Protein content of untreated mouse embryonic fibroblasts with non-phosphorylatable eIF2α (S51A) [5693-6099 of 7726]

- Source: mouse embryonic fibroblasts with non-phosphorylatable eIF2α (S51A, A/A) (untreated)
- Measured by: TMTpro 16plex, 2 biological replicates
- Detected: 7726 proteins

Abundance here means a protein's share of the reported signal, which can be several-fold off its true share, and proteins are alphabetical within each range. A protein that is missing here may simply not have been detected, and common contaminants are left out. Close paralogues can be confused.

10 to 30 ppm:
- Uncharacterized protein C9orf85 homolog (1110059E24Rik)
- Uncharacterized protein C19orf47 homolog (2310022A10Rik)
- 1-acylglycerol-3-phosphate O-acyltransferase ABHD5 (Abhd5)
- BRCA1-A complex subunit Abraxas 1 (Abraxas1)
- tRNA-specific adenosine deaminase 1 (Adat1)
- Uncharacterized aarF domain-containing protein kinase 5 (Adck5)
- Adipose-secreted signaling protein (Adissp)
- Activity-dependent neuroprotector homeobox protein 2 (Adnp2)
- Angiogenic factor with G patch and FHA domains 1 (Aggf1)
- 1-acyl-sn-glycerol-3-phosphate acyltransferase alpha (Agpat1)
- 1-acyl-sn-glycerol-3-phosphate acyltransferase gamma (Agpat3)
- Transcription factor Gibbin (Ahdc1)
- Jouberin (Ahi1)
- LIM domain-containing protein ajuba (Ajuba)
- 3-alpha-hydroxysteroid dehydrogenase type 1 (Akr1c14)
- AKT-interacting protein (Aktip)
- UDP-N-acetylglucosamine transferase subunit ALG13 (Alg13)
- S-adenosylmethionine decarboxylase proenzyme 2 (Amd2/Amd1)
- AMMECR1-like protein (Ammecr1l)
- Anaphase-promoting complex subunit 16 (Anapc16)
- Ankyrin repeat domain-containing protein 40 (Ankrd40)
- Ankyrin repeat domain-containing protein 46 (Ankrd46)
- Aprataxin and PNK-like factor (Aplf)
- DCC-interacting protein 13-beta (Appl2)
- Rho guanine nucleotide exchange factor 10 (Arhgef10)
- ADP-ribosylation factor-like protein 15 (Arl15)
- ADP-ribosylation factor-like protein 2-binding protein (Arl2bp)
- ADP-ribosylation factor-like protein 6-interacting protein 4 (Arl6ip4)
- Armadillo repeat-containing X-linked protein 3 (Armcx3)
- Armadillo repeat containing, X-linked 4 (Armcx4)
- Ataxin-1 (Atxn1)
- Ataxin-3 (Atxn3)
- Small ribosomal subunit protein mS38 (Aurkaip1)
- Axin-1 (Axin1)
- Beta-1,4 N-acetylgalactosaminyltransferase 1 (B4galnt1)
- Beta-1,4-galactosyltransferase 1 (B4galt1)
- BAG family molecular chaperone regulator 4 (Bag4)
- 2-oxoisovalerate dehydrogenase subunit beta, mitochondrial (Bckdhb)
- BCLAF1 and THRAP3 family member 3 (Bclaf3)
- BCL-6 corepressor (Bcor)
- BET1 homolog (Bet1)
- BET1-like protein (Bet1l)
- BRD4-interacting chromatin-remodeling complex-associated protein-like (Bicral)
- Biogenesis of lysosome-related organelles complex 1 subunit 4 (Bloc1s4)
- Biogenesis of lysosome-related organelles complex 1 subunit 5 (Bloc1s5)
- Bridge-like lipid transfer protein family member 2 (Bltp2)
- Basic helix-loop-helix ARNT-like protein 1 (Bmal1)
- Bcl-2-related ovarian killer protein (Bok)
- Bromodomain-containing protein 9 (Brd9)
- Fanconi anemia group J protein homolog (Brip1)
- Calpain-5 (Capn5)
- 3-oxoacyl-[acyl-carrier-protein] reductase (Cbr4)
- Coiled-coil domain-containing protein 112 (Ccdc112)
- Coiled-coil domain-containing protein 117 (Ccdc117)
- Thyroid transcription factor 1-associated protein 26 (Ccdc59)
- Cyclin-Y-like protein 1 (Ccnyl1)
- Anaphase-promoting complex subunit CDC26 (Cdc26)
- Cyclin-dependent kinase 16 (Cdk16)
- CCAAT/enhancer-binding protein beta (Cebpb)
- Centromere protein U (Cenpu)
- Centromere protein V (Cenpv)
- Centrosome-associated protein CEP250 (Cep250)
- Centrosomal protein of 63 kDa (Cep63)
- Centrosomal protein of 76 kDa (Cep76)
- Centrosomal protein of 89 kDa (Cep89)
- Centrosomal protein of 97 kDa (Cep97)
- Chondroitin sulfate synthase 2 (Chpf)
- Hexosyltransferase (Chpf2)
- Carbohydrate sulfotransferase 12 (Chst12)
- Corepressor interacting with RBPJ 1 (Cir1)
- CLK4-associating serine/arginine rich protein (Clasrp)
- Centrobin (Cntrob)
- COMM domain-containing protein 5 (Commd5)
- Cytochrome c oxidase assembly protein COX18, mitochondrial (Cox18)
- CTD nuclear envelope phosphatase 1 (Ctdnep1)
- Cysteine-rich and transmembrane domain-containing protein 1 (Cystm1)
- Cytohesin-2 (Cyth2)
- Dual adapter for phosphotyrosine and 3-phosphotyrosine and 3-phosphoinositide (Dapp1)
- Serine/threonine-protein kinase DCLK2 (Dclk2)
- Deoxycytidylate deaminase (Dctd)
- dCTP pyrophosphatase 1 (Dctpp1)
- DENN domain-containing protein 2A (Dennd2a)
- Diacylglycerol O-acyltransferase 1 (Dgat1)
- Dehydrogenase/reductase SDR family member 7 (Dhrs7)
- Probable ATP-dependent RNA helicase DHX35 (Dhx35)
- Distal membrane-arm assembly complex protein 1 (Dmac1)
- Distal membrane-arm assembly complex protein 2 (Dmac2)
- DnaJ homolog subfamily C member 15 (Dnajc15)
- DnaJ homolog subfamily C member 16 (Dnajc16)
- Deoxyribonuclease-2-alpha (Dnase2)
- 2-(3-amino-3-carboxypropyl)histidine synthase subunit 1 (Dph1)
- Protein C-mannosyl-transferase DPY19L1 (Dpy19l1)
- Dystrobrevin beta (Dtnb)
- Dual specificity protein phosphatase 12 (Dusp12)
- E2F-associated phosphoprotein (Eapp)
- 3-beta-hydroxysteroid-Delta(8),Delta(7)-isomerase (Ebp)
- Engulfment and cell motility protein 1 (Elmo1)
- Bis(5'-adenosyl)-triphosphatase enpp4 (Enpp4)
- Glutamate rich 1 (Erich1)
- ETS domain-containing protein (Etv3)
- EvC complex member EVC (Evc)
- Limbin (Evc2)
- Exonuclease 3'-5' domain-containing protein 2 (Exd2)
- Exostosin-like 2 (Extl2)
- Junctional adhesion molecule A (F11r)
- Protein FAM168A (Fam168a)
- Glycosaminoglycan xylosylkinase (Fam20b)
- Protein FAM210A (Fam210a)
- Protein FAM221A (Fam221a)
- FAST kinase domain-containing protein 2, mitochondrial (Fastkd2)
- F-box DNA helicase 1 (Fbh1)
- F-box only protein 28 (Fbxo28)
- Protein fem-1 homolog C (Fem1c)
- Fibroblast growth factor receptor 1 (Fgfr1)
- FGFR1 oncogene partner 2 homolog (Fgfr1op2)
- FAD-dependent oxidoreductase domain-containing protein 1 (Foxred1)
- Tyrosine-protein kinase FRK (Frk)
- Ferric-chelate reductase 1 (FRRS1)
- Plasma alpha-L-fucosidase (Fuca2)
- Galactose-1-phosphate uridylyltransferase (Galt)
- Golgi-associated kinase 1B (Gask1b)
- N-acetyllactosaminide alpha-1,3-galactosyltransferase (Ggta1)
- Uncharacterized protein C8orf76 homolog (Gm29394)
- GEM-interacting protein (Gmip)
- Geminin (Gmnn)
- GPN-loop GTPase 1 (Gpn1)
- G protein-coupled receptor associated sorting protein 3 (Gprasp3)
- Metabotropic glutamate receptor 1 (Grm1)
- Gasdermin-E (Gsdme)
- GSK3B-interacting protein (Gskip)
- Transcription initiation factor IIA subunit 1 (Gtf2a1)
- Transcription factor IIIA (Gtf3a)
- Putative GTP-binding protein 6 (Gtpbp6)
- HAI-2 related small peptide (H2rsp)
- HCLS1-associated protein X-1 (Hax1)
- Heme-binding protein 1 (Hebp1)
- Heme-binding protein 2 (Hebp2)
- HECT domain E3 ubiquitin protein ligase 4 (Hectd4)
- Hypoxia-inducible factor 1-alpha inhibitor (Hif1an)
- High mobility group nucleosome-binding domain-containing protein 3 (Hmgn3)
- 4-hydroxyphenylpyruvate dioxygenase-like protein (Hpdl)
- BLOC-2 complex member HPS3 (Hps3)
- Hyaluronidase-2 (Hyal2)
- Little elongation complex subunit 2 (Ice2)
- Intraflagellar transport protein 20 homolog (Ift20)
- Intraflagellar transport protein 80 homolog (Ift80)
- Interferon-inducible GTPase 1 (Iigp1)
- Inhibitor of growth family, member 3 (Ing3)
- INO80 complex subunit C (Ino80c)
- Immunity-related GTPase family Q protein (Irgq)
- Iron-sulfur cluster assembly 1 homolog, mitochondrial (Isca1)
- T-cell immunomodulatory protein (Itfg1)
- Integrin alpha-1 (Itga1)
- Protein Jade-1 (Jade1)
- Potassium channel tetramerisation domain containing 17 (Kctd17)
- Kinesin-like protein KIF7 (Kif7)
- Kinesin-like protein KIFC1 (Kifc1)
- Krueppel-like factor 16 (Klf16)
- Kelch domain-containing protein 2 (Klhdc2)
- Keratin, type I cytoskeletal 19 (Krt19)
- Kinase suppressor of Ras 1 (Ksr1)
- Kynurenine--oxoglutarate transaminase 3 (Kyat3)
- Lethal(3)malignant brain tumor-like protein 3 (L3mbtl3)
- EKC/KEOPS complex subunit Lage3 (Lage3)
- Ragulator complex protein LAMTOR1 (Lamtor1)
- La ribonucleoprotein 1B (Larp1b)
- Lipoyl amidotransferase LIPT1, mitochondrial (Lipt1)
- Lysosomal cobalamin transport escort protein LMBD1 (Lmbrd1)
- Leucine-rich repeat-containing protein 14 (Lrrc14)
- Transcription factor MafG (Mafg)
- Dual specificity mitogen-activated protein kinase kinase 6 (Map2k6)
- Mitogen-activated protein kinase kinase kinase 2 (Map3k2)
- Myristoylated alanine-rich C-kinase substrate (Marcks)
- Membrane-bound transcription factor site-1 protease (Mbtps1)
- Multiple coagulation factor deficiency protein 2 homolog (Mcfd2)
- Methyltransferase-like 26 (Mettl26)
- RNA-binding protein MEX3B (Mex3b)
- Mitochondrial genome maintenance exonuclease 1 (Mgme1)
- E3 ubiquitin-protein ligase MGRN1 (Mgrn1)
- MIF4G domain-containing protein (Mif4gd)
- Mitoguardin 2 (Miga2)
- Ubiquitin carboxyl-terminal hydrolase MINDY-3 (Mindy3)
- Protein Mis18-alpha (Mis18a)
- MIT domain-containing protein 1 (Mitd1)
- Btk-PH-domain binding protein (Mllt1)
- MOB kinase activator 2 (Mob2)
- Mannose-P-dolichol utilization defect 1 protein (Mpdu1)
- Small ribosomal subunit protein uS12m (Mrps12)
- Myb/SANT-like DNA-binding domain-containing protein 2 (Msantd2)
- Myb/SANT-like DNA-binding domain-containing protein 4 (Msantd4)
- Translation initiation factor IF-2, mitochondrial (Mtif2)
- 5-taurinomethyluridine-[tRNA] synthase subunit MTO1, mitochondrial (Mto1)
- Peptide chain release factor 1-like, mitochondrial (Mtrf1l)
- Mitochondrial translation release factor in rescue (Mtrfr)
- Matrix-remodeling-associated protein 7 (Mxra7)
- Myosin light chain kinase, smooth muscle (Mylk)
- Unconventional myosin-IXa (Myo9a)
- NEDD4-binding protein 2-like 2 (N4bp2l2)
- N-alpha-acetyltransferase 20 (Naa20)
- N-acetylglucosamine-1-phosphodiester alpha-N-acetylglucosaminidase (Nagpa)
- Neuron navigator 1 (Nav1)
- Neurobeachin (Nbea)
- Next to BRCA1 gene 1 protein (Nbr1)
- Neuronal calcium sensor 1 (Ncs1)
- Neogenin (Neo1)
- Neuralized-like protein 4 (Neurl4)
- NFATC2-interacting protein (Nfatc2ip)
- Nuclear factor 1 A-type (Nfia)
- Nuclear transcription factor Y subunit alpha (Nfya)
- Nuclear transcription factor Y subunit gamma (Nfyc)
- Neugrin (Ngrn)
- NHL repeat-containing protein 3 (Nhlrc3)
- Nicotinamide/nicotinic acid mononucleotide adenylyltransferase 1 (Nmnat1)
- Nuclear receptor 2C2-associated protein (Nr2c2ap)
- Pro-neuregulin-1, membrane-bound isoform (Nrg1)
- Uridine diphosphate glucose pyrophosphatase NUDT14 (Nudt14)
- Diphosphoinositol polyphosphate phosphohydrolase 1 (Nudt3)
- Diphosphoinositol polyphosphate phosphohydrolase 2 (Nudt4)
- Nucleolar and spindle-associated protein 1 (Nusap1)
- ORC ubiquitin ligase 1 (Obi1)
- OCIA domain-containing protein 2 (Ociad2)
- Inositol polyphosphate 5-phosphatase OCRL (Ocrl)
- Olfactomedin-like protein 2B (Olfml2b)
- Probable proline--tRNA ligase, mitochondrial (Pars2)
- 3',5'-cyclic-AMP phosphodiesterase 4A (Pde4a)
- Retinal rod rhodopsin-sensitive cGMP 3',5'-cyclic phosphodiesterase subunit delta (Pde6d)
- High affinity 3',5'-cyclic-AMP phosphodiesterase 7A (Pde7a)
- All trans-polyprenyl-diphosphate synthase PDSS1 (Pdss1)
- Chronophin (Pdxp)
- Peroxisomal membrane protein 11B (Pex11b)
- Peroxisome assembly protein 26 (Pex26)
- Peroxisomal biogenesis factor 39 (Pex39)
- Peroxisomal ATPase PEX6 (Pex6)
- Pyroglutamyl-peptidase 1 (Pgpep1)
- Polyhomeotic-like protein 1 (Phc1)
- Polyhomeotic-like protein 3 (Phc3)
- PHD finger protein 19 (Phf19)
- PHD finger protein 20-like protein 1 (Phf20l1)
- Phosphorylase b kinase regulatory subunit alpha, skeletal muscle isoform (Phka1)
- Phosphorylase b kinase regulatory subunit alpha, liver isoform (Phka2)
- Pyridoxal phosphate phosphatase PHOSPHO2 (Phospho2)
- PHD and RING finger domain-containing protein 1 (Phrf1)
- Phosphatidylinositol 4-kinase type 2-beta (Pi4k2b)
- Progesterone immunomodulatory binding factor 1 (Pibf1)
- GPI alpha-1,2-mannosyltransferase 3 (Pigb)
- Glucosaminyl-phosphatidylinositol-acyltransferase PIGW (Pigw)
- Phosphatidylinositol 3-kinase regulatory subunit gamma (Pik3r3)
- Pirin (Pir)
- 85/88 kDa calcium-independent phospholipase A2 (Pla2g6)
- Tissue-type plasminogen activator (Plat)
- Pleckstrin homology domain-containing family O member 1 (Plekho1)
- Proteolipid protein 2 (Plp2)
- Calcium-independent phospholipase A2-gamma (Pnpla8)
- DNA-directed RNA polymerase III subunit RPC8 (Polr3h)
- Serine/threonine-protein phosphatase 2A 55 kDa regulatory subunit B delta isoform (Ppp2r2d)
- Protein phosphatase PTC7 homolog (Pptc7)
- Mitochondrial ribonuclease P catalytic subunit (Prorp)
- Proline and serine-rich protein 1 (Proser1)
- Proteasome subunit beta type-9 (Psmb9)
- Proline-serine-threonine phosphatase-interacting protein 2 (Pstpip2)
- Prostaglandin reductase 2 (Ptgr2)
- Tyrosine-protein phosphatase non-receptor type 13 (Ptpn13)
- Securin (Pttg1)
- UPF0729 protein C18orf32 homolog (Q91WE4)
- R3hdm1 protein (R3hdm1)
- Rab11 family-interacting protein 2 (Rab11fip2)
- Ras-related protein Rab-22A (Rab22a)
- Ras-related protein Rab-24 (Rab24)
- Ras-related protein Rab-2B (Rab2b)
- Ras-related protein Rab-30 (Rab30)
- Ras-related protein Rab-3B (Rab3b)
- DNA repair and recombination protein RAD54-like (Rad54l)
- RNA guanine-N7 methyltransferase activating subunit (Ramac)
- Ras GTPase-activating protein 2 (Rasa2)
- DNA endonuclease RBBP8 (Rbbp8)
- RCC1-like G exchanging factor-like protein (Rcc1l)
- CAAX prenyl protease 2 (Rce1)
- REST corepressor 3 (Rcor3)
- ATP-dependent DNA helicase Q4 (Recql4)
- Retroelement silencing factor 1 (Resf1)
- Reticulophagy regulator 2 (Retreg2)
- Refilin-B (Rflnb)
- Regulatory factor X-associated protein (Rfxap)
- Ral guanine nucleotide dissociation stimulator-like 3 (Rgl3)
- E3 ubiquitin-protein ligase RING1 (Ring1)
- Rho-related GTP-binding protein RhoE (Rnd3)
- E3 ubiquitin-protein ligase RNF10 (Rnf10)
- E3 ubiquitin-protein ligase RNF185 (Rnf185)
- GTP-binding protein RAD (Rrad)
- RING finger and SPRY domain-containing protein 1 (Rspry1)
- RWD domain-containing protein 2B (Rwdd2b)
- SAC3 domain-containing protein 1 (Sac3d1)
- S-adenosylmethionine sensor upstream of mTORC1 (Samtor)
- DNA-binding protein SATB2 (Satb2)
- Protein salvador homolog 1 (Sav1)
- Protein SCAI (Scai)
- Sodium channel modifier 1 (Scnm1)
- Protein-associating with the carboxyl-terminal domain of ezrin (Scyl3)
- Succinate dehydrogenase assembly factor 4, mitochondrial (Sdhaf4)
- Succinate dehydrogenase cytochrome b560 subunit, mitochondrial (Sdhc)
- R86 (Serpinb9b)
- Pigment epithelium-derived factor (Serpinf1)
- Sigma non-opioid intracellular receptor 1 (Sigmar1)
- SUMO-interacting motif-containing protein 1 (Simc1)
- Peroxisomal membrane protein PMP34 (Slc25a17)
- Solute carrier family 25 member 32 (Slc25a32)
- Mitochondrial outer membrane protein SLC25A46 (Slc25a46)
- Proton-coupled zinc antiporter SLC30A1 (Slc30a1)
- Zinc transporter 7 (Slc30a7)
- Solute carrier family 35 member E1 (Slc35e1)
- Stromal membrane-associated protein 2 (Smap2)
- SWI/SNF-related matrix-associated actin-dependent regulator of chromatin subfamily D member 3 (Smarcd3)
- Histone-lysine N-methyltransferase SMYD3 (Smyd3)
- Arg/Abl-binding protein 2 (Sorbs2)
- Spermatogenesis-associated protein 2 (Spata2)
- CMP-N-acetylneuraminate-beta-galactosamide-alpha-2,3-sialyltransferase 2 (St3gal2)
- StAR-related lipid transfer protein 4 (Stard4)
- SCL-interrupting locus protein homolog (Stil)
- Serine/threonine-protein kinase STK11 (Stk11)
- Serine/threonine-protein kinase 25 (Stk25)
- STE20/SPS1-related proline-alanine-rich protein kinase (Stk39)
- Steryl-sulfatase (Sts)
- Syntaxin-17 (Stx17)
- Syntaxin-binding protein 5 (Stxbp5)
- SUZ RNA-binding domain-containing (Szrd1)
- Transcriptional adapter 3 (Tada3)
- Transcription initiation factor TFIID subunit 12 (Taf12)
- TBC1 domain family member 22A (Tbc1d22a)
- TBC1 domain family member 9 (Tbc1d9)
- Transforming growth factor beta regulator 1 (Tbrg1)
- G/T mismatch-specific thymine DNA glycosylase (Tdg)
- CST complex subunit TEN1 (Ten1)
- Transforming growth factor beta-2 proprotein (Tgfb2)
- Transforming growth factor beta-3 proprotein (Tgfb3)
- Thiamine-triphosphatase (Thtpa)
- Metalloproteinase inhibitor 1 (Timp1)
- Metalloproteinase inhibitor 3 (Timp3)
- TLC domain-containing protein 3A (Tlcd3a)
- Serine/threonine-protein kinase tousled-like 1 (Tlk1)
- Transmembrane and coiled-coil domain protein 3 (Tmcc3)
- Calcium load-activated calcium channel (Tmco1)
- E3 ubiquitin-protein ligase TM129 (Tmem129)
- Transmembrane protein 245 (Tmem245)
- Mechanosensitive cation channel TMEM63A (Tmem63a)
- Transmembrane protein 65 (Tmem65)
- Tropomodulin-2 (Tmod2)
- Transmembrane protein with metallophosphoesterase domain (Tmppe)
- Tumor necrosis factor receptor superfamily member 12A (Tnfrsf12a)
- Poly [ADP-ribose] polymerase tankyrase-1 (Tnks)
- Trinucleotide repeat-containing gene 18 protein (Tnrc18)
- Torsin-2A (Tor2a)
- Trophoblast glycoprotein (Tpbg)
- TNF receptor-associated factor 6 (Traf6)
- Trafficking protein particle complex subunit 2-like protein (Trappc2l)
- E3 ubiquitin-protein ligase TRIM21 (Trim21)
- tRNA (guanine(10)-N(2))-methyltransferase TRMT11 (Trmt11)
- tRNA selenocysteine 1-associated protein 1 (Trnau1ap)
- Transient receptor potential cation channel subfamily M member 7 (Trpm7)
- Tetratricopeptide repeat protein 21B (Ttc21b)
- Tetratricopeptide repeat protein 38 (Ttc38)
- Tetratricopeptide repeat protein 7A (Ttc7a)
- Alpha-tocopherol transfer protein-like (Ttpal)
- Protein tweety homolog 3 (Ttyh3)
- Gamma-taxilin (Txlng)
- tRNA wybutosine-synthesizing protein 3 homolog (Tyw3)
- Ubiquitin-associated domain-containing protein 1 (Ubac1)
- Ubiquitin-conjugating enzyme E2 T (Ube2t)
- E3 ubiquitin-protein ligase E3D (Ube3d)
- Uracil-DNA glycosylase (Ung)
- Uroporphyrinogen-III synthase (Uros)
- Vesicle transport protein USE1 (Use1)
- Upstream stimulatory factor 1 (Usf1)
- Ubiquitin carboxyl-terminal hydrolase 45 (Usp45)
- Vascular endothelial zinc finger 1 (Vezf1)
- Vezatin (Vezt)
- Vacuolar ATPase assembly protein VMA12 (Vma12)
- Vacuole membrane protein 1 (Vmp1)
- WD repeat and FYVE domain-containing protein 2 (Wdfy2)
- WD repeat-containing protein 19 (Wdr19)
- WD repeat-containing protein 35 (Wdr35)
- WD repeat, SAM and U-box domain-containing protein 1 (Wdsub1)
- WAS/WASL-interacting protein family member 1 (Wipf1)
- E3 ubiquitin-protein ligase XIAP (Xiap)
- DNA repair protein complementing XP-A cells homolog (Xpa)
- Solute carrier family 53 member 1 (Xpr1)
- Xyloside xylosyltransferase 1 (Xxylt1)
- Protein YIF1A (Yif1a)
- Transcriptional regulator Kaiso (Zbtb33)
- Zinc finger and BTB domain-containing protein 5 (Zbtb5)
- Zinc finger CCCH domain-containing protein 8 (Zc3h8)
- Zinc finger CCHC-type and RNA-binding motif-containing protein 1 (Zcrb1)
- AN1-type zinc finger protein 6 (Zfand6)
- Zinc finger protein 398 (Zfp398)
- Zinc finger protein 61 (Zfp61)
- Zinc finger X-chromosomal protein (Zfx)
- Abscission/NoCut checkpoint regulator (Zfyve19)
- Zinc finger CCCH-type with G patch domain-containing protein (Zgpat)
- Zinc fingers and homeoboxes protein 3 (Zhx3)
- Zinc finger MYND domain-containing protein 11 (Zmynd11)
- Zinc finger protein 131 (Znf131)
- Zinc finger protein OZF (Znf146)
- Zinc finger protein 22 (Znf22)
- Zinc finger protein 24 (Znf24)
- Zinc finger protein 428 (Znf428)
- E3 SUMO-protein ligase ZNF451 (Znf451)
- Zinc finger protein 740 (Znf740)
- DNA annealing helicase and endonuclease ZRANB3 (Zranb3)